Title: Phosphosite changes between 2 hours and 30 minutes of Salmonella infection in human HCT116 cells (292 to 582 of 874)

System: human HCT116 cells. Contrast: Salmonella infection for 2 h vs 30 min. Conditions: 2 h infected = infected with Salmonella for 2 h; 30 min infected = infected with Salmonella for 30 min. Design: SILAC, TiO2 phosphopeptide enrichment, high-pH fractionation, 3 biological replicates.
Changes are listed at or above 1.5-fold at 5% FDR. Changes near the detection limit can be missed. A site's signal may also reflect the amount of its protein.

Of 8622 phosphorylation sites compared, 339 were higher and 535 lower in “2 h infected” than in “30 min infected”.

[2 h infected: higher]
  HOMER3 S256 [Q9NSC5] — 1.8x, 3/3 agree, q=0.03
  MAP7 T205 [Q14244] — 1.8x, 2/2 agree, q=0.03
  ITGB4 T1512 [P16144] — 1.8x, 2/2 agree, q=0.04
  LEMD2 S139 [Q8NC56] — 1.8x, 3/3 agree, q=0.02
  TRA2B S95 [P62995] — 1.8x, 3/3 agree, q=0.02
  NAV3 S1245 [Q8IVL0] — 1.8x, 2/2 agree, q=0.04
  AFF4 S706 [Q9UHB7] — 1.8x, 3/3 agree, q=0.02
  ANKIB1 S737 [Q9P2G1] — 1.8x, 3/3 agree, q=0.03
  ITGB4 T1496 [P16144] — 1.8x, 3/3 agree, q=0.03
  AFDN S1265 [P55196] — 1.8x, 2/2 agree, q=0.03
  CLK4 T340 [Q9HAZ1] — 1.8x, 2/2 agree, q=0.03
  PPFIA1 S1171 [Q13136] — 1.8x, 2/2 agree, q=0.04
  USP54 S1531 [Q70EL1] — 1.8x, 2/2 agree, q=0.05
  SYMPK S1259 [Q92797] — 1.8x, 2/2 agree, q=0.03
  USP6NL S391 [Q92738] — 1.8x, 2/2 agree, q=0.03
  TP53BP1 S1068 [Q12888] — 1.8x, 3/3 agree, q=0.02
  ARVCF S332 and/or S335 [O00192] — 1.8x, 2/2 agree, q=0.03
  CDC42BPA S1721 [Q5VT25] — 1.8x, 3/3 agree, q=0.03
  PPHLN1 S163 [Q8NEY8] — 1.8x, 3/3 agree, q=0.02
  ZNF326 S161 [Q5BKZ1] — 1.8x, 3/3 agree, q=0.02
  PPP1R13L S395 [Q8WUF5] — 1.8x, 2/2 agree, q=0.04
  SCRIB S1232 [Q14160] — 1.8x, 2/2 agree, q=0.05
  LEMD2 S138 [Q8NC56] — 1.8x, 3/3 agree, q=0.02
  ABL2 S620 [P42684] — 1.8x, 3/3 agree, q=0.02
  ANLN S792 [Q9NQW6] — 1.8x, 3/3 agree, q=0.02
  SRRM1 S234 [Q8IYB3] — 1.8x, 2/2 agree, q=0.03
  TNS4 S253 [Q8IZW8] — 1.8x, 2/2 agree, q=0.05
  PAN3 S354 [Q58A45] — 1.8x, 2/2 agree, q=0.05
  KLF2 T244 [Q9Y5W3] — 1.7x, 2/2 agree, q=0.04
  KIF13B S1644 [Q9NQT8] — 1.7x, 3/3 agree, q=0.02
  MORC2 S743 [Q9Y6X9] — 1.7x, 3/3 agree, q=0.02
  SMTN S304 [P53814] — 1.7x, 3/3 agree, q=0.03
  SRRM2 S1824 [Q9UQ35] — 1.7x, 3/3 agree, q=0.03
  ITGB4 S1494 [P16144] — 1.7x, 3/3 agree, q=0.03
  BRSK2 S489 [Q8IWQ3] — 1.7x, 3/3 agree, q=0.02
  MED24 S873 [O75448] — 1.7x, 3/3 agree, q=0.02
  FRYL T1959 [O94915] — 1.7x, 2/2 agree, q=0.04
  AFDN S1501 [P55196] — 1.7x, 2/2 agree, q=0.03
  TULP4 S1374 [Q9NRJ4] — 1.7x, 3/3 agree, q=0.02
  KRT8 S258 [P05787] — 1.7x, 2/2 agree, q=0.03
  CLASP2 S360 [O75122] — 1.7x, 2/2 agree, q=0.04
  CLK4 S339 [Q9HAZ1] — 1.7x, 2/2 agree, q=0.04
  ITPRID2 T1140 [P28290] — 1.7x, 3/3 agree, q=0.02
  EXOC7 S250 [Q9UPT5] — 1.7x, 2/2 agree, q=0.04
  SAP30BP S52 [Q9UHR5] — 1.7x, 3/3 agree, q=0.02
  AHNAK S220 [Q09666] — 1.7x, 2/2 agree, q=0.03
  PACSIN3 T324 [Q9UKS6] — 1.7x, 3/3 agree, q=0.03
  MTCL1 S77 [Q9Y4B5] — 1.7x, 2/2 agree, q=0.05
  ZNF609 S1055 [O15014] — 1.7x, 3/3 agree, q=0.02
  C2orf49 S189 [Q9BVC5] — 1.7x, 3/3 agree, q=0.02
  DOCK7 S1438 [Q96N67] — 1.7x, 3/3 agree, q=0.02
  C12orf45 S178 [A0A087WT30] — 1.7x, 3/3 agree, q=0.02
  CTNND1 T869 [O60716] — 1.7x, 3/3 agree, q=0.03
  HTT S1864 [P42858] — 1.7x, 2/2 agree, q=0.05
  DIP2A/DIP2B T279 [Q14689] — 1.7x, 2/2 agree, q=0.03
  GIPC1 T238 [O14908] — 1.7x, 3/3 agree, q=0.02
  MACO1 S305 [Q8N5G2] — 1.7x, 2/2 agree, q=0.03
  TNS1 S1281 [Q9HBL0] — 1.7x, 2/2 agree, q=0.03
  AGAP2 S638 [Q99490] — 1.7x, 3/3 agree, q=0.03
  MAP4 S510 [P27816] — 1.7x, 3/3 agree, q=0.02
  AHNAK S5782 [Q09666] — 1.7x, 3/3 agree, q=0.03
  FZD6 S683 [O60353] — 1.7x, 2/2 agree, q=0.04
  AHNAK S5739 [Q09666] — 1.7x, 3/3 agree, q=0.02
  BMP2K T1014 [Q9NSY1] — 1.7x, 2/2 agree, q=0.04
  AHNAK T5824 [Q09666] — 1.7x, 3/3 agree, q=0.04
  POP4 S10 [O95707] — 1.7x, 2/2 agree, q=0.04
  TFIP11 S2 [Q9UBB9] — 1.7x, 2/2 agree, q=0.04
  PLEKHG3 S753 [A1L390] — 1.7x, 3/3 agree, q=0.03
  YAP1 S61 [P46937] — 1.7x, 3/3 agree, q=0.02
  GPCPD1 S175 [Q9NPB8] — 1.7x, 3/3 agree, q=0.04
  IKBKB S672 [O14920] — 1.7x, 3/3 agree, q=0.03
  SLC1A5 S535 [Q15758] — 1.7x, 2/2 agree, q=0.04
  AKAP12 T1116 [Q02952] — 1.7x, 3/3 agree, q=0.03
  ARAF S257 [P10398] — 1.7x, 3/3 agree, q=0.02
  SLC3A2 S103 [P08195] — 1.7x, 2/2 agree, q=0.04
  SRRM2 T111 [Q9UQ35] — 1.7x, 2/2 agree, q=0.04
  UBXN7 S288 [O94888] — 1.6x, 3/3 agree, q=0.04
  ITGB4 S1485 [P16144] — 1.6x, 3/3 agree, q=0.02
  RICTOR T1103 [Q6R327] — 1.6x, 3/3 agree, q=0.02
  COBLL1 S788 [Q53SF7] — 1.6x, 2/2 agree, q=0.04
  SLC12A2 S940 [P55011] — 1.6x, 3/3 agree, q=0.04
  PPFIA1 S1172 [Q13136] — 1.6x, 2/2 agree, q=0.04
  BCL7C S97 [Q8WUZ0] — 1.6x, 3/3 agree, q=0.03
  HERC2 S1577 [O95714] — 1.6x, 2/2 agree, q=0.04
  MARK2 S456 [Q7KZI7] — 1.6x, 3/3 agree, q=0.02
  PPHLN1 S161 [Q8NEY8] — 1.6x, 3/3 agree, q=0.02
  MAPK8IP3 S365 [Q9UPT6] — 1.6x, 3/3 agree, q=0.02
  SRRM1 S452 [Q8IYB3] — 1.6x, 2/2 agree, q=0.04
  ATF3 T162 [P18847] — 1.6x, 2/2 agree, q=0.04
  MAP3K21 S528 [Q5TCX8] — 1.6x, 3/3 agree, q=0.02
  MAP4 S507 [P27816] — 1.6x, 3/3 agree, q=0.02
  YTHDC1 S308 [Q96MU7] — 1.6x, 3/3 agree, q=0.02
  SRRM2 S2694 [Q9UQ35] — 1.6x, 3/3 agree, q=0.02
  TNKS1BP1 S1473 [Q9C0C2] — 1.6x, 2/2 agree, q=0.04
  DDHD1 S8 [Q8NEL9] — 1.6x, 3/3 agree, q=0.02
  ZC3H18 S532 [Q86VM9] — 1.6x, 3/3 agree, q=0.02
  FARP1 S427 [Q9Y4F1] — 1.6x, 3/3 agree, q=0.03
  PKP3 T250 [Q9Y446] — 1.6x, 3/3 agree, q=0.02
  PHLDB2 S157 [Q86SQ0] — 1.6x, 3/3 agree, q=0.02
  BAIAP2 S395 [Q9UQB8] — 1.6x, 3/3 agree, q=0.03
  ITGB4 S1498 [P16144] — 1.6x, 3/3 agree, q=0.03
  ABCC2 S283 [Q92887] — 1.6x, 3/3 agree, q=0.03
  CLIP2 S294 [Q9UDT6] — 1.6x, 3/3 agree, q=0.02
  CLASP1 S1091 [Q7Z460] — 1.6x, 3/3 agree, q=0.02
  AHNAK S5851 [Q09666] — 1.6x, 3/3 agree, q=0.03
  UTP14A S14 [Q9BVJ6] — 1.6x, 3/3 agree, q=0.02
  DVL1 S679 [O14640] — 1.6x, 2/2 agree, q=0.04
  CRYBG2 S154 [Q8N1P7] — 1.6x, 2/2 agree, q=0.04
  CRAMP1 S1201 [Q96RY5] — 1.6x, 2/2 agree, q=0.04
  MAP7D1 S399 [Q3KQU3] — 1.6x, 3/3 agree, q=0.02
  MAP1S S472 [Q66K74] — 1.6x, 3/3 agree, q=0.02
  ARID1A S1604 [O14497] — 1.6x, 3/3 agree, q=0.03
  SRRM2 S1539 [Q9UQ35] — 1.6x, 2/2 agree, q=0.04
  COBL S324 [O75128] — 1.6x, 3/3 agree, q=0.03
  ITGB4 S1069 [P16144] — 1.6x, 3/3 agree, q=0.02
  AKAP12 S505 [Q02952] — 1.6x, 3/3 agree, q=0.03
  SOWAHC S213 [Q53LP3] — 1.6x, 2/2 agree, q=0.05
  XRCC4 S259 [Q13426] — 1.6x, 3/3 agree, q=0.05
  SON S1769 [P18583] — 1.6x, 2/2 agree, q=0.04
  ZBTB7A S341 [O95365] — 1.6x, 2/2 agree, q=0.05
  RIF1 S2393 [Q5UIP0] — 1.6x, 2/2 agree, q=0.04
  CTNND1 S895 [O60716] — 1.6x, 3/3 agree, q=0.04
  SEPTIN9 S82 [Q9UHD8] — 1.6x, 2/2 agree, q=0.04
  EIF3J T109 [O75822] — 1.6x, 3/3 agree, q=0.02
  MAP4 S941 [P27816] — 1.6x, 3/3 agree, q=0.02
  BCLAF1 S525 [Q9NYF8] — 1.6x, 3/3 agree, q=0.04
  TP53 S315 [P04637] — 1.6x, 3/3 agree, q=0.02
  IRF2BP2 S457 [Q7Z5L9] — 1.6x, 3/3 agree, q=0.03
  MORC2 S615 [Q9Y6X9] — 1.6x, 2/2 agree, q=0.04
  ITGB4 S1515 [P16144] — 1.6x, 3/3 agree, q=0.02
  MAP4 S1073 [P27816] — 1.6x, 3/3 agree, q=0.02
  RAD23A S123 [P54725] — 1.6x, 2/2 agree, q=0.04
  BCLAF1 S345 [Q9NYF8] — 1.6x, 3/3 agree, q=0.03
  LMO7 S704 [Q8WWI1] — 1.6x, 2/2 agree, q=0.04
  MAST4/MAST2/MAST1 S1438 [O15021] — 1.6x, 3/3 agree, q=0.03
  CTNND1 S230 [O60716] — 1.6x, 3/3 agree, q=0.02
  COIL T303 [P38432] — 1.6x, 3/3 agree, q=0.02
  CPSF7 T203 [Q8N684] — 1.6x, 2/2 agree, q=0.04
  MAP4 S928 [P27816] — 1.6x, 3/3 agree, q=0.03
  ZNF608 S1453 [Q9ULD9] — 1.6x, 2/2 agree, q=0.04
  SLC35B2 S427 [Q8TB61] — 1.6x, 3/3 agree, q=0.02
  LRIF1 S386 [Q5T3J3] — 1.6x, 3/3 agree, q=0.03
  LAMTOR1 S56 [Q6IAA8] — 1.6x, 3/3 agree, q=0.02
  WDHD1 S383 [O75717] — 1.6x, 3/3 agree, q=0.02
  FAM83H S523 [Q6ZRV2] — 1.6x, 2/2 agree, q=0.04
  BCL3 S41 [P20749] — 1.6x, 3/3 agree, q=0.04

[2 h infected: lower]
  ARHGEF16 S9 [Q5VV41] — 2.1x, 2/2 agree, q=0.03
  ITPR3 S1832 [Q14573] — 2.1x, 3/3 agree, q=0.04
  CTDSPL2 S9 [Q05D32] — 2.1x, 3/3 agree, q=0.02
  FAM110A S7 [Q9BQ89] — 2.1x, 2/2 agree, q=0.05
  WDR74 S361 [Q6RFH5] — 2.1x, 3/3 agree, q=0.02
  STRN S259 [O43815] — 2.1x, 2/2 agree, q=0.04
  NPM3 S16 [O75607] — 2.1x, 2/2 agree, q=0.03
  EIF3A S584 [Q14152] — 2.1x, 3/3 agree, q=0.02
  PPP1R15B S508 and/or S510 [Q5SWA1] — 2x, 2/2 agree, q=0.03
  FAM83G S650 [A6ND36] — 2x, 3/3 agree, q=0.02
  MKI67 T2406 [P46013] — 2x, 2/2 agree, q=0.03
  SH2D4A S261 [Q9H788] — 2x, 2/2 agree, q=0.03
  CAMSAP1 S1232 [Q5T5Y3] — 2x, 2/2 agree, q=0.04
  RNF31 S466 [Q96EP0] — 2x, 2/2 agree, q=0.03
  PHLDA2 S3 [Q53GA4] — 2x, 2/2 agree, q=0.03
  AHNAK S572 [Q09666] — 2x, 3/3 agree, q=0.02
  NELFA T277 [Q9H3P2] — 2x, 3/3 agree, q=0.02
  ARHGEF18 S1289 [Q6ZSZ5] — 2x, 3/3 agree, q=0.02
  EHBP1 S408 [Q8NDI1] — 2x, 3/3 agree, q=0.02
  TNKS1BP1 S1029 [Q9C0C2] — 2x, 3/3 agree, q=0.02
  MAP1B S1852 [P46821] — 2x, 2/2 agree, q=0.05
  LRRC1 S456 [Q9BTT6] — 2x, 3/3 agree, q=0.02
  RALGAPA1 T754 [Q6GYQ0] — 2x, 2/2 agree, q=0.03
  ID2 S14 [Q02363] — 2x, 3/3 agree, q=0.02
  MPZL1 S221 [O95297] — 2x, 3/3 agree, q=0.02
  AHNAK S5552 [Q09666] — 2x, 3/3 agree, q=0.02
  AHNAK S570 [Q09666] — 2x, 3/3 agree, q=0.02
  VAPB S158 [O95292] — 2x, 3/3 agree, q=0.02
  MKI67 T1923 [P46013] — 2x, 3/3 agree, q=0.02
  NUP133 S41 [Q8WUM0] — 2x, 2/2 agree, q=0.03
  NIFK S247 [Q9BYG3] — 2x, 3/3 agree, q=0.02
  ZFYVE9 S306 [O95405] — 2x, 2/2 agree, q=0.04
  WAC T293 [Q9BTA9] — 2x, 2/2 agree, q=0.03
  NUP153 S614 [P49790] — 2x, 2/2 agree, q=0.04
  PALM S152 [O75781] — 2x, 2/2 agree, q=0.03
  TANK S228 [Q92844] — 2x, 3/3 agree, q=0.02
  TMEM63B S111 [Q5T3F8] — 2x, 2/2 agree, q=0.03
  TMEM63B S113 and/or S115 [Q5T3F8] — 2x, 2/2 agree, q=0.03
  TCOF1 S160 [Q13428] — 2x, 2/2 agree, q=0.03
  NUDCD1 T387 [Q96RS6] — 2x, 2/2 agree, q=0.03
  NUDCD1 S388 [Q96RS6] — 2x, 2/2 agree, q=0.03
  HAUS6 T584 [Q7Z4H7] — 2x, 3/3 agree, q=0.03
  ESPN S338 and/or S342 [B1AK53] — 2x, 2/2 agree, q=0.03
  DDA1 S33 [Q9BW61] — 2x, 2/2 agree, q=0.03
  CEP85 S17 [Q6P2H3] — 2x, 2/2 agree, q=0.03
  PAK2 S55 [Q13177] — 2x, 3/3 agree, q=0.02
  MKI67 S2466 [P46013] — 1.9x, 3/3 agree, q=0.02
  SNX17 S437 [Q15036] — 1.9x, 2/2 agree, q=0.04
  TMX1 S270 [Q9H3N1] — 1.9x, 3/3 agree, q=0.02
  TANK S208 [Q92844] — 1.9x, 3/3 agree, q=0.02
  ACACA S5 [Q13085] — 1.9x, 2/2 agree, q=0.03
  DIAPH3 S1091 and/or S1093 [Q9NSV4] — 1.9x, 3/3 agree, q=0.02
  FAM83B S543 [Q5T0W9] — 1.9x, 3/3 agree, q=0.02
  NR2C2 S219 [P49116] — 1.9x, 2/2 agree, q=0.04
  NEIL3 S450 [Q8TAT5] — 1.9x, 2/2 agree, q=0.05
  HCFC1 S598 [P51610] — 1.9x, 3/3 agree, q=0.02
  UBE4B S31 [O95155] — 1.9x, 2/2 agree, q=0.04
  COG3 S663 [Q96JB2] — 1.9x, 3/3 agree, q=0.04
  ERBIN S872 [Q96RT1] — 1.9x, 3/3 agree, q=0.02
  C2CD5 S293 [Q86YS7] — 1.9x, 2/2 agree, q=0.04
  PFKFB3 S467 [Q16875] — 1.9x, 2/2 agree, q=0.03
  FLCN S571 [Q8NFG4] — 1.9x, 2/2 agree, q=0.03
  AGFG1 S293 [P52594] — 1.9x, 3/3 agree, q=0.02
  EPRS1 S954 [P07814] — 1.9x, 3/3 agree, q=0.02
  LRRC41 S276 [Q15345] — 1.9x, 3/3 agree, q=0.02
  AHNAK S5519 [Q09666] — 1.9x, 2/2 agree, q=0.03
  TUBGCP3 S896 [Q96CW5] — 1.9x, 3/3 agree, q=0.02
  SRRM2 T2289 [Q9UQ35] — 1.9x, 3/3 agree, q=0.02
  BAG3 S195 [O95817] — 1.9x, 2/2 agree, q=0.04
  CBL S619 [P22681] — 1.9x, 2/2 agree, q=0.04
  NR2C1 S215 [P13056] — 1.9x, 3/3 agree, q=0.02
  EHBP1L1 S734 [Q8N3D4] — 1.9x, 3/3 agree, q=0.02
  HCFC1 S666 [P51610] — 1.9x, 3/3 agree, q=0.02
  ZC3HAV1 T375 [Q7Z2W4] — 1.9x, 2/2 agree, q=0.04
  RAPGEF5 S225 [Q92565] — 1.9x, 2/2 agree, q=0.04
  POLDIP3 S383 [Q9BY77] — 1.9x, 3/3 agree, q=0.02
  RIPK2 S176 [O43353] — 1.9x, 3/3 agree, q=0.02
  FKBP15 S1024 [Q5T1M5] — 1.9x, 2/2 agree, q=0.03
  TMPO S159 [P42166] — 1.9x, 3/3 agree, q=0.04
  MYBBP1A S1314 [Q9BQG0] — 1.9x, 3/3 agree, q=0.03
  BPTF S2098 [Q12830] — 1.9x, 3/3 agree, q=0.02
  POLE S1297 [Q07864] — 1.9x, 3/3 agree, q=0.03
  DMXL1 S924 [Q9Y485] — 1.9x, 3/3 agree, q=0.02
  SUGT1 T265 [Q9Y2Z0] — 1.9x, 3/3 agree, q=0.02
  NOLC1 S508 [Q14978] — 1.9x, 3/3 agree, q=0.04
  STK10 S454 [O94804] — 1.9x, 3/3 agree, q=0.02
  DDX10 S831 [Q13206] — 1.9x, 3/3 agree, q=0.04
  ARHGEF35 S445 [A5YM69] — 1.9x, 3/3 agree, q=0.04
  REPS1 S736 [Q96D71] — 1.9x, 2/2 agree, q=0.03
  HIRA S661 [P54198] — 1.9x, 3/3 agree, q=0.02
  MRTFB S66 [Q9ULH7] — 1.9x, 3/3 agree, q=0.02
  RPS20 T9 [P60866] — 1.9x, 3/3 agree, q=0.02
  RAB3IP S266 [Q96QF0] — 1.9x, 3/3 agree, q=0.02
  FHOD1 S367 [Q9Y613] — 1.9x, 3/3 agree, q=0.02
  SASS6 S510 [Q6UVJ0] — 1.9x, 3/3 agree, q=0.03
  MGA S1195 [Q8IWI9] — 1.9x, 3/3 agree, q=0.02
  HAUS6 S906 [Q7Z4H7] — 1.9x, 3/3 agree, q=0.05
  FERMT1 S361 [Q9BQL6] — 1.9x, 3/3 agree, q=0.02
  ZFYVE16 S939 [Q7Z3T8] — 1.9x, 3/3 agree, q=0.02
  CHAF1A S775 [Q13111] — 1.9x, 3/3 agree, q=0.02
  HNRNPA3 S14 [P51991] — 1.9x, 3/3 agree, q=0.02
  LIMD1 S277 [Q9UGP4] — 1.9x, 2/2 agree, q=0.04
  H3-4 S29 [Q16695] — 1.8x, 3/3 agree, q=0.02
  FOXO3 S413 [O43524] — 1.8x, 2/2 agree, q=0.03
  CTDSPL2 S51 [Q05D32] — 1.8x, 2/2 agree, q=0.05
  JUND S90 [P17535] — 1.8x, 2/2 agree, q=0.03
  DOCK7 S964 [Q96N67] — 1.8x, 2/2 agree, q=0.04
  STMN1 S16 [P16949] — 1.8x, 3/3 agree, q=0.02
  BCLAF1 S578 [Q9NYF8] — 1.8x, 3/3 agree, q=0.04
  MADD S813 [Q8WXG6] — 1.8x, 3/3 agree, q=0.02
  OSBP T332 [P22059] — 1.8x, 3/3 agree, q=0.02
  KIAA1671 S1760 [Q9BY89] — 1.8x, 3/3 agree, q=0.02
  SRP68 S267 [Q9UHB9] — 1.8x, 3/3 agree, q=0.02
  RHBDF2 S113 [Q6PJF5] — 1.8x, 2/2 agree, q=0.03
  ARHGEF7 S703 [Q14155] — 1.8x, 3/3 agree, q=0.02
  NUMA1 S1969 [Q14980] — 1.8x, 3/3 agree, q=0.02
  NOP2 S58 [P46087] — 1.8x, 3/3 agree, q=0.02
  SNW1 S33 [Q13573] — 1.8x, 2/2 agree, q=0.04
  KDF1 S11 [Q8NAX2] — 1.8x, 3/3 agree, q=0.02
  RIPK2 S531 [O43353] — 1.8x, 3/3 agree, q=0.02
  NCOR2 S67 [Q9Y618] — 1.8x, 3/3 agree, q=0.02
  SRPK2 S496 [P78362] — 1.8x, 2/2 agree, q=0.03
  RICTOR S1396 [Q6R327] — 1.8x, 3/3 agree, q=0.02
  TRAFD1 S278 [O14545] — 1.8x, 2/2 agree, q=0.04
  DDX10 S539 [Q13206] — 1.8x, 2/2 agree, q=0.05
  CDC27 S364 [P30260] — 1.8x, 2/2 agree, q=0.04
  ACIN1 S240 [Q9UKV3] — 1.8x, 3/3 agree, q=0.02
  STX7 S129 [O15400] — 1.8x, 3/3 agree, q=0.02
  sctB1 S52 [E1WAC8] from Salmonella enterica — 1.8x, 2/2 agree, q=0.04
  EFNB1 S287 [P98172] — 1.8x, 2/2 agree, q=0.04
  ERBIN T917 [Q96RT1] — 1.8x, 3/3 agree, q=0.02
  KDM2A S718 [Q9Y2K7] — 1.8x, 2/2 agree, q=0.04
  SRC S75 [P12931] — 1.8x, 3/3 agree, q=0.02
  ARHGAP17 S484 [Q68EM7] — 1.8x, 3/3 agree, q=0.02
  HYCC1 S433 [Q9BYI3] — 1.8x, 3/3 agree, q=0.02
  ELF2 S424 [Q15723] — 1.8x, 2/2 agree, q=0.04
  MAP4 S636 [P27816] — 1.8x, 3/3 agree, q=0.04
  TJP1 S1366 [Q07157] — 1.8x, 3/3 agree, q=0.02
  SRBD1 S964 [Q8N5C6] — 1.8x, 3/3 agree, q=0.02
  PJA2 S323 [O43164] — 1.8x, 3/3 agree, q=0.03
  MPHOSPH10 S167 [O00566] — 1.8x, 2/2 agree, q=0.04
  MPHOSPH10 S171 [O00566] — 1.8x, 2/2 agree, q=0.04
  JPT1 S131 [Q9UK76] — 1.8x, 3/3 agree, q=0.02
  SQSTM1 S355 [Q13501] — 1.8x, 2/2 agree, q=0.04
  AKAP12 T289 [Q02952] — 1.8x, 3/3 agree, q=0.02